# Bordetella pertussis nnrD, ADP-dependent (S)-NAD(P)H-hydrate dehydratase

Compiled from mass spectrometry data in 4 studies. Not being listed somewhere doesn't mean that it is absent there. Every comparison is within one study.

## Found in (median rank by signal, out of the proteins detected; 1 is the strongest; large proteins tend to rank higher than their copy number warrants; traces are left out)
cultured cells: no. 360 of 1500 (4 studies, 240 to 630)

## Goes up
iron-depleted vs iron-replete medium, hfq mutant [Bordetella pertussis Tohama I cultured in Steiner-Scholte medium]: 1.7× (n=4)

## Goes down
hfq deletion vs wild type, both in iron-replete medium [Bordetella pertussis Tohama I cultured in Steiner-Scholte medium]: 1.5× (n=4)
JN1 rplN 5'-UTR mutant vs wild type [Bordetella pertussis Tohama I bacterial cells grown in Stainer-Scholte medium]: 3.8× (n=3)
JN1 rplN 5'-UTR mutant vs wild type [TCA-precipitated culture supernatant of Bordetella pertussis Tohama I grown in Stainer-Scholte medium]: 1.6× (n=3)
50 mM MgSO4 modulating conditions vs non-modulating conditions, in wild type [Bordetella pertussis Tohama I cells grown in Stainer-Scholte medium]: 1.7× (n=5)